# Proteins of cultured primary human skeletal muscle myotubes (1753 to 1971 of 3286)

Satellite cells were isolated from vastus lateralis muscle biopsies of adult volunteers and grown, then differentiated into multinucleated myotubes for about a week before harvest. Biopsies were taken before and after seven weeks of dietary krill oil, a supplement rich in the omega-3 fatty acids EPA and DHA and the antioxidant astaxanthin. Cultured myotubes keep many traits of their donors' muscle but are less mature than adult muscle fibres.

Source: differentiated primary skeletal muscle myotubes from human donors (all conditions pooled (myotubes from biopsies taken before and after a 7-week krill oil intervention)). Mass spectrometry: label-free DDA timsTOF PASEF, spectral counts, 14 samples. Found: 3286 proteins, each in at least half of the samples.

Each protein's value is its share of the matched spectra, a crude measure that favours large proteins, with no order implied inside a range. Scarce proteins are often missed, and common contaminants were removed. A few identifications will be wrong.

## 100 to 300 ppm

| symbol | name |
| --- | --- |
| ABI1 | Abl interactor 1 |
| ACP2 | Lysosomal acid phosphatase |
| ACTR10 | Actin-related protein 10 |
| ADIRF | Adipogenesis regulatory factor |
| ADPRS | ADP-ribosylhydrolase ARH3 |
| AGPAT1 | 1-acyl-sn-glycerol-3-phosphate acyltransferase alpha |
| AK4 | Adenylate kinase 4, mitochondrial |
| ALG1 | Chitobiosyldiphosphodolichol beta-mannosyltransferase |
| ANKRD17 | Ankyrin repeat domain-containing protein 17 |
| ANO6 | Anoctamin-6 |
| ARF6 | ADP-ribosylation factor 6 |
| ARHGAP6 | Rho GTPase-activating protein 6 |
| ARL1 | ADP-ribosylation factor-like protein 1 |
| ATP5ME | ATP synthase F(0) complex subunit e, mitochondrial |
| ATXN2 | Ataxin-2 |
| BCKDHB | 2-oxoisovalerate dehydrogenase subunit beta, mitochondrial |
| BET1 | BET1 homolog |
| BLOC1S1 | Biogenesis of lysosome-related organelles complex 1 subunit 1 |
| BOLA2 | BolA-like protein 2 |
| BRIX1 | Ribosome biogenesis protein BRX1 homolog |
| BTN3A3 | Butyrophilin subfamily 3 member A3 |
| C8orf82 | UPF0598 protein C8orf82 |
| CAVIN3 | Caveolae-associated protein 3 |
| CDC42 | Cell division control protein 42 homolog |
| CHD4 | Chromodomain-helicase-DNA-binding protein 4 |
| CHID1 | Chitinase domain-containing protein 1 |
| CHMP6 | Charged multivesicular body protein 6 |
| CLASP1 | CLIP-associating protein 1 |
| CLPTM1 | Putative lipid scramblase CLPTM1 |
| COASY | Bifunctional coenzyme A synthase |
| CPSF7 | Cleavage and polyadenylation specificity factor subunit 7 |
| CYBRD1 | Plasma membrane ascorbate-dependent reductase CYBRD1 |
| CYP20A1 | Cytochrome P450 20A1 |
| DBT | Lipoamide acyltransferase component of branched-chain alpha-keto acid dehydrogenase complex, mitochondrial |
| DDR2 | Discoidin domain-containing receptor 2 |
| DEK | Protein DEK |
| DERL1 | Derlin-1 |
| DGLUCY | D-glutamate cyclase, mitochondrial |
| DHCR7 | 7-dehydrocholesterol reductase |
| DHX30 | ATP-dependent RNA helicase DHX30 |
| DNAAF5 | Dynein axonemal assembly factor 5 |
| DNAJA2 | DnaJ homolog subfamily A member 2 |
| DNAJA3 | DnaJ homolog subfamily A member 3, mitochondrial |
| DPP9 | Dipeptidyl peptidase 9 |
| DRG1 | Developmentally-regulated GTP-binding protein 1 |
| EFHD2 | EF-hand domain-containing protein D2 |
| EIF1AY/EIF1AX | Eukaryotic translation initiation factor 1A, Y-chromosomal |
| EIF2B2 | Translation initiation factor eIF2B subunit beta |
| ELOB | Elongin-B |
| EMC2 | ER membrane protein complex subunit 2 |
| EMC3 | ER membrane protein complex subunit 3 |
| EMD | Emerin |
| ENO2 | Gamma-enolase |
| ENOPH1 | Enolase-phosphatase E1 |
| ERI3 | ERI1 exoribonuclease 3 |
| ETHE1 | Persulfide dioxygenase ETHE1, mitochondrial |
| EXOC5 | Exocyst complex component 5 |
| FAM114A2 | Protein FAM114A2 |
| FAM120B | Constitutive coactivator of peroxisome proliferator-activated receptor gamma |
| FAS | Tumor necrosis factor receptor superfamily member 6 |
| FKBP7 | Peptidyl-prolyl cis-trans isomerase FKBP7 |
| FNDC3A | Fibronectin type-III domain-containing protein 3A |
| FRMD8 | FERM domain-containing protein 8 |
| FXR2 | RNA-binding protein FXR2 |
| G3BP2 | Ras GTPase-activating protein-binding protein 2 |
| GAMT | Guanidinoacetate N-methyltransferase |
| GGCX | Vitamin K-dependent gamma-carboxylase |
| GNB4 | Guanine nucleotide-binding protein subunit beta-4 |
| GNL3 | Guanine nucleotide-binding protein-like 3 |
| GNPDA2 | Glucosamine-6-phosphate deaminase 2 |
| GOLM2 | Protein GOLM2 |
| GOPC | Golgi-associated PDZ and coiled-coil motif-containing protein |
| GPX4 | Phospholipid hydroperoxide glutathione peroxidase GPX4 |
| GRPEL1 | GrpE protein homolog 1, mitochondrial |
| H2AX | Histone H2AX |
| HACD3 | Very-long-chain (3R)-3-hydroxyacyl-CoA dehydratase 3 |
| HDGF | Hepatoma-derived growth factor |
| HMGA1 | High mobility group protein HMG-I/HMG-Y |
| HNRNPAB | Heterogeneous nuclear ribonucleoprotein A/B |
| HNRNPH3 | Heterogeneous nuclear ribonucleoprotein H3 |
| HOOK3 | Protein Hook homolog 3 |
| HPRT1 | Hypoxanthine-guanine phosphoribosyltransferase |
| HSDL2 | Hydroxysteroid dehydrogenase-like protein 2 |
| HSPA2 | Heat shock-related 70 kDa protein 2 |
| HYCC1 | Hyccin |
| IDE | Insulin-degrading enzyme |
| IGF2BP1 | Insulin-like growth factor 2 mRNA-binding protein 1 |
| IMPA1 | Inositol monophosphatase 1 |
| ITGA7 | Integrin alpha-7 |
| KGD4 | Alpha-ketoglutarate dehydrogenase component 4 |
| LAMTOR3 | Ragulator complex protein LAMTOR3 |
| LCMT1 | Leucine carboxyl methyltransferase 1 |
| LLGL1 | Lethal(2) giant larvae protein homolog 1 |
| LUZP1 | Leucine zipper protein 1 |
| LYPLA1 | Acyl-protein thioesterase 1 |
| MAPK1 | Mitogen-activated protein kinase 1 |
| MAPRE3 | Microtubule-associated protein RP/EB family member 3 |
| MECP2 | Methyl-CpG-binding protein 2 |
| MEMO1 | Protein MEMO1 |
| MICU2 | Calcium uptake protein 2, mitochondrial |
| MLST8 | Target of rapamycin complex subunit LST8 |
| MMP14 | Matrix metalloproteinase-14 |
| MPST | 3-mercaptopyruvate sulfurtransferase |
| MRI1 | Methylthioribose-1-phosphate isomerase |
| MRPL23 | Large ribosomal subunit protein uL23m |
| MRPL39 | Large ribosomal subunit protein mL39 |
| MRPS11 | Small ribosomal subunit protein uS11m |
| MRPS31 | Small ribosomal subunit protein mS31 |
| MRPS9 | Small ribosomal subunit protein uS9m |
| MYG1 | MYG1 exonuclease |
| MYO5A | Unconventional myosin-Va |
| NAGA | Alpha-N-acetylgalactosaminidase |
| NDRG3 | Protein NDRG3 |
| NIFK | MKI67 FHA domain-interacting nucleolar phosphoprotein |
| NME2 | Nucleoside diphosphate kinase B |
| NOC3L | Nucleolar complex protein 3 homolog |
| NPEPL1 | Probable aminopeptidase NPEPL1 |
| NRP1 | Neuropilin-1 |
| NT5C2 | Cytosolic purine 5'-nucleotidase |
| NTPCR | Cancer-related nucleoside-triphosphatase |
| NUDT21 | Cleavage and polyadenylation specificity factor subunit 5 |
| NUP188 | Nucleoporin NUP188 |
| NUP37 | Nucleoporin Nup37 |
| NUP54 | Nucleoporin p54 |
| ODR4 | Protein odr-4 homolog |
| OGA | Protein O-GlcNAcase |
| OGT | UDP-N-acetylglucosamine--peptide N-acetylglucosaminyltransferase 110 kDa subunit |
| OSGEP | tRNA N6-adenosine threonylcarbamoyltransferase |
| OVCA2 | Esterase OVCA2 |
| OXSR1 | Serine/threonine-protein kinase OSR1 |
| PABPC4 | Polyadenylate-binding protein 4 |
| PABPN1 | Polyadenylate-binding protein 2 |
| PALM | Paralemmin-1 |
| PC | Pyruvate carboxylase, mitochondrial |
| PCOLCE | Procollagen C-endopeptidase enhancer 1 |
| PDLIM2 | PDZ and LIM domain protein 2 |
| PDXK | Pyridoxal kinase |
| PEA15 | Astrocytic phosphoprotein PEA-15 |
| PFDN2 | Prefoldin subunit 2 |
| PIEZO1 | Piezo-type mechanosensitive ion channel component 1 |
| PKN2 | Serine/threonine-protein kinase N2 |
| PLA2G4A | Cytosolic phospholipase A2 |
| PLPP1 | Phospholipid phosphatase 1 |
| PMM2 | Phosphomannomutase 2 |
| POFUT1 | GDP-fucose protein O-fucosyltransferase 1 |
| POLDIP2 | Polymerase delta-interacting protein 2 |
| POLR2A | DNA-directed RNA polymerase II subunit RPB1 |
| PON2 | Serum paraoxonase/arylesterase 2 |
| PPP1R12C | Protein phosphatase 1 regulatory subunit 12C |
| PSMB2 | Proteasome subunit beta type-2 |
| PSMD9 | 26S proteasome non-ATPase regulatory subunit 9 |
| PUM3 | Pumilio homolog 3 |
| PURA | Transcriptional activator protein Pur-alpha |
| RAB4A | Ras-related protein Rab-4A |
| RAB9A | Ras-related protein Rab-9A |
| RAP2A | Ras-related protein Rap-2a |
| RBMS1 | RNA-binding motif, single-stranded-interacting protein 1 |
| RBX1 | E3 ubiquitin-protein ligase RBX1 |
| RDX | Radixin |
| ROCK1 | Rho-associated protein kinase 1 |
| RPL31 | Large ribosomal subunit protein eL31 |
| RPL37A | Large ribosomal subunit protein eL43 |
| RPS19 | Small ribosomal subunit protein eS19 |
| RPS26 | Small ribosomal subunit protein eS26 |
| RRAGA | Ras-related GTP-binding protein A |
| RRS1 | Ribosome biogenesis regulatory protein homolog |
| SAMD9 | Sterile alpha motif domain-containing protein 9 |
| SCAMP4 | Secretory carrier-associated membrane protein 4 |
| SEPHS1 | Selenide, water dikinase 1 |
| SERPINE2 | Glia-derived nexin |
| SF3B6 | Splicing factor 3B subunit 6 |
| SH3GL1 | Endophilin-A2 |
| SLC27A3 | Long-chain fatty acid transport protein 3 |
| SLC33A1 | Acetyl-coenzyme A transporter 1 |
| SMPD1 | Sphingomyelin phosphodiesterase |
| SNF8 | Vacuolar-sorting protein SNF8 |
| SNTB1 | Beta-1-syntrophin |
| SNX1 | Sorting nexin-1 |
| SPATS2L | SPATS2-like protein |
| SPCS3 | Signal peptidase complex subunit 3 |
| SRR | Serine racemase |
| SRSF2 | Serine/arginine-rich splicing factor 2 |
| STAM2 | Signal transducing adapter molecule 2 |
| STAT6 | Signal transducer and activator of transcription 6 |
| STK3 | Serine/threonine-protein kinase 3 |
| STX12 | Syntaxin-12 |
| SUMF2 | Inactive C-alpha-formylglycine-generating enzyme 2 |
| SWAP70 | Switch-associated protein 70 |
| SYNC | Syncoilin |
| TAF15 | TATA-binding protein-associated factor 2N |
| TAX1BP3 | Tax1-binding protein 3 |
| TBCA | Tubulin-specific chaperone A |
| TCEA1 | Transcription elongation factor A protein 1 |
| TIMM8A | Mitochondrial import inner membrane translocase subunit Tim8 A |
| TMED2 | Transmembrane emp24 domain-containing protein 2 |
| TMEM165 | Putative divalent cation/proton antiporter TMEM165 |
| TMOD2 | Tropomodulin-2 |
| TMX2 | Thioredoxin-related transmembrane protein 2 |
| TNFAIP2 | Tumor necrosis factor alpha-induced protein 2 |
| TOLLIP | Toll-interacting protein |
| TOP2B | DNA topoisomerase 2-beta |
| TRAM1 | Translocating chain-associated membrane protein 1 |
| TRIM72 | Tripartite motif-containing protein 72 |
| TRNT1 | CCA tRNA nucleotidyltransferase 1, mitochondrial |
| TRPV2 | Transient receptor potential cation channel subfamily V member 2 |
| TST | Thiosulfate sulfurtransferase |
| TUBB4A | Tubulin beta-4A chain |
| U2SURP | U2 snRNP-associated SURP motif-containing protein |
| UBE3C | Ubiquitin-protein ligase E3C |
| UBFD1 | Ubiquitin domain-containing protein UBFD1 |
| UBQLN1 | Ubiquilin-1 |
| USP39 | Ubiquitin carboxyl-terminal hydrolase 39 |
| VAMP5 | Vesicle-associated membrane protein 5 |
| VASN | Vasorin |
| VKORC1 | Vitamin K epoxide reductase complex subunit 1 |
| VPS29 | Vacuolar protein sorting-associated protein 29 |
| YBX3 | Y-box-binding protein 3 |
| YME1L1 | ATP-dependent zinc metalloprotease YME1L1 |
| ZZEF1 | Zinc finger ZZ-type and EF-hand domain-containing protein 1 |